# Homo sapiens WASHC1 (WASH complex subunit 1)

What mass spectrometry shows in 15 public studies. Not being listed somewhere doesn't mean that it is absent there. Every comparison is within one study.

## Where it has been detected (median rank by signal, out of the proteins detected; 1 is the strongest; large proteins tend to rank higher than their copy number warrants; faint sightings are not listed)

- bronchoalveolar lavage fluid  no. 1600 of 4600 (1 study)
- MRC-5 cells (Homo sapiens with Simian adenovirus Y25 with Severe acute respiratory syndrome coronavirus 2)  no. 1800 of 5900 (1 study)
- MRC-5 cells  no. 1800 of 5900 (1 study)
- A549 cells (Homo sapiens with Simian adenovirus Y25 with Severe acute respiratory syndrome coronavirus 2)  no. 2400 of 6400 (1 study)
- BJ fibroblasts  no. 1500 of 2500 (1 study)
- lung  no. 2900 of 7800 (2 studies, 2600 to 3200)
- nasal mucosa  no. 2100 of 4000 (1 study)
- spleen  no. 2200 of 3200 (1 study)
- BJ-5ta cells  no. 3400 of 6400 (1 study)
- temporal cortex  no. 3100 of 5300 (1 study)
- NALM-6 cells  no. 3800 of 8100 (1 study)
- left ventricle  no. 3100 of 5000 (1 study)
- right atrium  no. 3200 of 5300 (1 study)
- left atrium  no. 3100 of 5300 (1 study)
- aortic smooth muscle cells  no. 3400 of 5300 (1 study)
- VCaP cells  no. 4400 of 7100 (1 study)
- cervical squamous cell carcinoma cells  no. 4300 of 6300 (1 study)

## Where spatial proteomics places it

- actin cytoskeleton, cytosol  HEK293 cells